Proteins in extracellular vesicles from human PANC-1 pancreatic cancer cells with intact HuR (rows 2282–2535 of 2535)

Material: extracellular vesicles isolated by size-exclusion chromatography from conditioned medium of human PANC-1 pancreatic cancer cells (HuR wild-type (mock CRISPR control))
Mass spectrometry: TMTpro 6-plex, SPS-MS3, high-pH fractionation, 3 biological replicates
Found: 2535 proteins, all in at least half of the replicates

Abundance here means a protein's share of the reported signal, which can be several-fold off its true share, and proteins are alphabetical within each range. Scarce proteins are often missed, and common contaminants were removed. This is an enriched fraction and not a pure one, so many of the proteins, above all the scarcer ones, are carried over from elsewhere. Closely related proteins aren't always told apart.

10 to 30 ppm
Putative protein-lysine deacylase ABHD14B (ABHD14B); BRISC complex subunit Abraxas 2 (ABRAXAS2); Delta-1-pyrroline-5-carboxylate synthase (ALDH18A1); RNA helicase aquarius (AQR); Damage-control phosphatase ARMT1 (ARMT1); V-type proton ATPase subunit D (ATP6V1D); Baculoviral IAP repeat-containing protein 5 (BIRC5); C2 domain-containing protein 5 (C2CD5); Caskin-2 (CASKIN2); Collagen alpha-1(XV) chain (COL15A1); Collagen alpha-3(V) chain (COL5A3); DEP domain-containing protein 1B (DEPDC1B); Cytoplasmic dynein 1 light intermediate chain 2 (DYNC1LI2); Translation initiation factor eIF2B subunit delta (EIF2B4); Eukaryotic translation initiation factor 4E type 2 (EIF4E2); Epidermal growth factor receptor substrate 15-like 1 (EPS15L1); DNA excision repair protein ERCC-6-like (ERCC6L); ERO1-like protein alpha (ERO1A); FERM domain-containing protein 5 (FRMD5); Tissue alpha-L-fucosidase (FUCA1); RNA-binding protein FUS (FUS); Gamma-glutamyl hydrolase (GGH); HEAT repeat-containing protein 1 (HEATR1); Heterogeneous nuclear ribonucleoprotein H (HNRNPH1).
Heterogeneous nuclear ribonucleoprotein U-like protein 2 (HNRNPUL2); Heat shock 70 kDa protein 4L (HSPA4L); Inner centromere protein (INCENP); Importin subunit alpha-7 (KPNA6); Lysosomal acid lipase/cholesteryl ester hydrolase (LIPA); Leucine-rich repeat flightless-interacting protein 1 (LRRFIP1); Protein LZIC (LZIC); Methionine aminopeptidase 2 (METAP2); Meteorin (METRN); 5-formyltetrahydrofolate cyclo-ligase (MTHFS); Myotrophin (MTPN); Myb-binding protein 1A (MYBBP1A); Neuron navigator 1 (NAV1); Nuclear factor NF-kappa-B p100 subunit (NFKB2); Nucleolar and coiled-body phosphoprotein 1 (NOLC1); NudC domain-containing protein 2 (NUDCD2); Nucleoporin Nup37 (NUP37); RNA polymerase II-associated factor 1 homolog (PAF1); Bifunctional 3'-phosphoadenosine 5'-phosphosulfate synthase 1 (PAPSS1); Membrane-associated progesterone receptor component 2 (PGRMC2); Plakophilin-2 (PKP2); 1-phosphatidylinositol 4,5-bisphosphate phosphodiesterase gamma-2 (PLCG2); Pleckstrin-2 (PLEK2); Pleckstrin homology domain-containing family A member 1 (PLEKHA1).
Protein kinase C iota type (PRKCI); Phosphoribosyl pyrophosphate synthase-associated protein 1 (PRPSAP1); Paraspeckle component 1 (PSPC1); Dihydropteridine reductase (QDPR); Ras-related protein Rab-4B (RAB4B); Ras-related protein Rab-6B (RAB6B); Rho-related GTP-binding protein RhoC (RHOC); Protein transport protein Sec24A (SEC24A); Protein SETSIP (SETSIP); Splicing factor 3B subunit 1 (SF3B1); Sonic hedgehog protein (SHH); Solute carrier family 2, facilitated glucose transporter member 14 (SLC2A14); SLIT and NTRK-like protein 6 (SLITRK6); SWI/SNF-related matrix-associated actin-dependent regulator of chromatin subfamily A member 5 (SMARCA5); SWI/SNF complex subunit SMARCC2 (SMARCC2); Cytospin-B (SPECC1); Transforming growth factor beta-1-induced transcript 1 protein (TGFB1I1); Calcium load-activated calcium channel (TMCO1); Voltage-gated monoatomic cation channel TMEM109 (TMEM109); Protein disulfide-isomerase TMX3 (TMX3); Transportin-2 (TNPO2); TP53-binding protein 1 (TP53BP1); TNF receptor-associated factor 2 (TRAF2); E3 ubiquitin-protein ligase TRIM21 (TRIM21).
Tripartite motif-containing protein 3 (TRIM3); Tubulin alpha chain-like 3 (TUBAL3); Ubiquitin-associated protein 2-like (UBAP2L); Ubiquitin domain-containing protein UBFD1 (UBFD1); U3 small nucleolar RNA-associated protein 4 homolog (UTP4); Vesicle-associated membrane protein-associated protein B/C (VAPB); Vacuolar protein sorting-associated protein 26C (VPS26C); WD repeat-containing protein 18 (WDR18); WD repeat-containing protein 26 (WDR26); Palmitoyltransferase ZDHHC20 (ZDHHC20).

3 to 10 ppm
AP2-associated protein kinase 1 (AAK1); Ankyrin repeat and BTB/POZ domain-containing protein 2 (ABTB2); Acid phosphatase type 7 (ACP7); Actin-related protein 8 (ACTR8); Double-stranded RNA-specific adenosine deaminase (ADAR); Adhesion G protein-coupled receptor L2 (ADGRL2); Arf-GAP domain and FG repeat-containing protein 1 (AGFG1); AP-1 complex subunit sigma-1A (AP1S1); Rho GTPase-activating protein 12 (ARHGAP12); Rho GTPase-activating protein 5 (ARHGAP5); cAMP-regulated phosphoprotein 19 (ARPP19); Arf-GAP with SH3 domain, ANK repeat and PH domain-containing protein 2 (ASAP2); V-type proton ATPase 116 kDa subunit a 2 (ATP6V0A2); V-type proton ATPase subunit F (ATP6V1F); Bargin (BARGIN); B-cell lymphoma/leukemia 10 (BCL10); BH3-interacting domain death agonist (BID); 3'(2'),5'-bisphosphate nucleotidase 1 (BPNT1); Golgi-resident adenosine 3',5'-bisphosphate 3'-phosphatase (BPNT2); Voltage-dependent N-type calcium channel subunit alpha-1B (CACNA1B); Voltage-dependent L-type calcium channel subunit alpha-1D (CACNA1D); Calcium-binding and coiled-coil domain-containing protein 2 (CALCOCO2); Caldesmon (CALD1).
Caspase-8 (CASP8); Cyclin-I (CCNI); Copper chaperone for superoxide dismutase (CCS); Cell division cycle 5-like protein (CDC5L); CLIP-associating protein 2 (CLASP2); H(+)/Cl(-) exchange transporter 7 (CLCN7); C-type lectin domain family 11 member A (CLEC11A); Battenin (CLN3); Methylosome subunit pICln (CLNS1A); Clustered mitochondria protein homolog (CLUH); CCHC-type zinc finger nucleic acid binding protein (CNBP); Conserved oligomeric Golgi complex subunit 2 (COG2); Conserved oligomeric Golgi complex subunit 6 (COG6); COMM domain-containing protein 1 (COMMD1); Cysteine-rich motor neuron 1 protein (CRIM1); Cytokine receptor-like factor 3 (CRLF3); Death-associated protein kinase 2 (DAPK2); Deoxyribose-phosphate aldolase (DERA); Disco-interacting protein 2 homolog C (DIP2C); Protein dispatched homolog 2 (DISP2); Disks large-associated protein 4 (DLGAP4); Deoxyuridine 5'-triphosphate nucleotidohydrolase, mitochondrial (DUT); Enhancer of mRNA-decapping protein 3 (EDC3).
Protein FAM3C (FAM3C); Tumor necrosis factor receptor superfamily member 6 (FAS); Farnesyl pyrophosphate synthase (FDPS); Free fatty acid receptor 4 (FFAR4); Ketosamine-3-kinase (FN3KRP); Frizzled-6 (FZD6); ARF GTPase-activating protein GIT1 (GIT1); ARF GTPase-activating protein GIT2 (GIT2); Golgin subfamily A member 3 (GOLGA3); Golgi integral membrane protein 4 (GOLIM4); Golgi reassembly-stacking protein 2 (GORASP2); Glycogen synthase kinase-3 beta (GSK3B); Histone H1.0 (H1-0); Histone H2A type 2-A (H2AC18); Heat shock 70 kDa protein 13 (HSPA13); Intraflagellar transport protein 25 homolog (IFT25); Interleukin-10 receptor subunit beta (IL10RB); 2-hydroxyacyl-CoA lyase 2 (ILVBL); Importin-8 (IPO8); Intersectin-1 (ITSN1); KN motif and ankyrin repeat domain-containing protein 1 (KANK1); KH domain-containing, RNA-binding, signal transduction-associated protein 2 (KHDRBS2); Kinesin-like protein KIF21A (KIF21A).
Importin subunit alpha-3 (KPNA4); La-related protein 1 (LARP1); Lysocardiolipin acyltransferase 1 (LCLAT1); Low-density lipoprotein receptor-related protein 5 (LRP5); Leucine-rich repeat-containing protein 40 (LRRC40); MAP kinase-activating death domain protein (MADD); Protein mago nashi homolog (MAGOH); S-adenosylmethionine synthase isoform type-1 (MAT1A); DNA replication licensing factor MCM5 (MCM5); Alpha-1,6-mannosyl-glycoprotein 2-beta-N-acetylglucosaminyltransferase (MGAT2); [F-actin]-monooxygenase MICAL1 (MICAL1); [F-actin]-monooxygenase MICAL3 (MICAL3); DNA mismatch repair protein Mlh1 (MLH1); DNA mismatch repair protein Msh2 (MSH2); NEDD4 family-interacting protein 1 (NDFIP1); Protein NDRG1 (NDRG1); Serine/threonine-protein kinase Nek9 (NEK9); Diphosphoinositol polyphosphate phosphohydrolase NUDT4B (NUDT4B); ADP-sugar pyrophosphatase (NUDT5); Nuclear pore complex protein Nup98-Nup96 (NUP98); Prenylcysteine oxidase 1 (PCYOX1); cAMP and cAMP-inhibited cGMP 3',5'-cyclic phosphodiesterase 10A (PDE10A); Sister chromatid cohesion protein PDS5 homolog A (PDS5A).
Glycerol-3-phosphate phosphatase (PGP); Membrane-associated progesterone receptor component 1 (PGRMC1); Phosphorylase b kinase regulatory subunit beta (PHKB); Phosphatidylinositol 4,5-bisphosphate 3-kinase catalytic subunit gamma isoform (PIK3CG); Type 2 phosphatidylinositol 4,5-bisphosphate 4-phosphatase (PIP4P2); PITH domain-containing protein 1 (PITHD1); Phospholipase A-2-activating protein (PLAA); DNA-directed RNA polymerase II subunit RPB2 (POLR2B); Protein phosphatase 1H (PPM1H); Serine/threonine-protein phosphatase 4 regulatory subunit 1 (PPP4R1); Serine/threonine-protein phosphatase 5 (PPP5C); Inactive tyrosine-protein kinase PRAG1 (PRAG1); Pre-mRNA-processing factor 40 homolog A (PRPF40A); Proteasome activator complex subunit 4 (PSME4); RAS guanyl-releasing protein 2 (RASGRP2); RNA-binding protein 8A (RBM8A); Reticulocalbin-2 (RCN2); E3 ubiquitin-protein ligase rififylin (RFFL); Antiviral innate immune response receptor RIG-I (RIGI); 45 kDa calcium-binding protein (SDF4); SEC14-like protein 2 (SEC14L2); Protein transport protein Sec24B (SEC24B); SH3 and PX domain-containing protein 2B (SH3PXD2B).
Sodium-dependent phosphate transporter 2 (SLC20A2); Solute carrier family 25 member 3 (SLC25A3); Sodium/hydrogen exchanger 7 (SLC9A7); Son of sevenless homolog 2 (SOS2); Serine palmitoyltransferase 1 (SPTLC1); Signal recognition particle receptor subunit beta (SRPRB); Serine/arginine-rich splicing factor 7 (SRSF7); Treacle protein (TCOF1); Alpha-globin transcription factor CP2 (TFCP2); THO complex subunit 6 (THOC6); Thrombospondin type-1 domain-containing protein 4 (THSD4); Thy-1 membrane glycoprotein (THY1); Lamina-associated polypeptide 2, isoform alpha (TMPO); Tumor necrosis factor receptor superfamily member 10B (TNFRSF10B); Torsin-4A (TOR4A); EKC/KEOPS complex subunit TP53RK (TP53RK); Tumor protein D52 (TPD52); Trafficking protein particle complex subunit 11 (TRAPPC11); Multifunctional methyltransferase subunit TRM112-like protein (TRMT112); Elongation factor Tu, mitochondrial (TUFM); Ubiquitin-conjugating enzyme E2 E3 (UBE2E3); E3 ubiquitin-protein ligase UBR2 (UBR2); Vacuole membrane protein 1 (VMP1).
Vacuolar protein sorting-associated protein 26B (VPS26B); WD repeat domain phosphoinositide-interacting protein 3 (WDR45B); Protein Wnt-7b (WNT7B).

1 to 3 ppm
Adenylate cyclase type 6 (ADCY6); Arf-GAP with GTPase, ANK repeat and PH domain-containing protein 3 (AGAP3); Adenomatous polyposis coli protein (APC); Chromobox protein homolog 1 (CBX1); Cell cycle and apoptosis regulator protein 2 (CCAR2); Parafibromin (CDC73); Cadherin-1 (CDH1); Cyclin-dependent kinase 5 (CDK5); DnaJ homolog subfamily C member 3 (DNAJC3); EGF-containing fibulin-like extracellular matrix protein 1 (EFEMP1); Endoplasmic reticulum aminopeptidase 1 (ERAP1); Tyrosine-protein kinase FRK (FRK).
General transcription factor IIF subunit 1 (GTF2F1); Isopentenyl-diphosphate Delta-isomerase 1 (IDI1); Interleukin-1 receptor-associated kinase 1 (IRAK1); Neuron navigator 2 (NAV2); Pecanex-like protein 3 (PCNX3); Liprin-alpha-4 (PPFIA4); Protein phosphatase 1 regulatory subunit 3A (PPP1R3A); Phosphoribosyl pyrophosphate synthase-associated protein 2 (PRPSAP2); Phosphatidylserine synthase 2 (PTDSS2); SWI/SNF-related matrix-associated actin-dependent regulator of chromatin subfamily A member 1 (SMARCA1); Synaptopodin (SYNPO); Transmembrane protein 26 (TMEM26).
Y-box-binding protein 3 (YBX3).

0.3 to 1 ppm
Centrin-2 (CETN2); Putative heat shock protein HSP 90-alpha A4 (HSP90AA4P); Multiple epidermal growth factor-like domains protein 10 (MEGF10); Cytospin-A (SPECC1L); BTB/POZ domain-containing adapter for CUL3-mediated RhoA degradation protein 2 (TNFAIP1); 5'-3' exoribonuclease 1 (XRN1).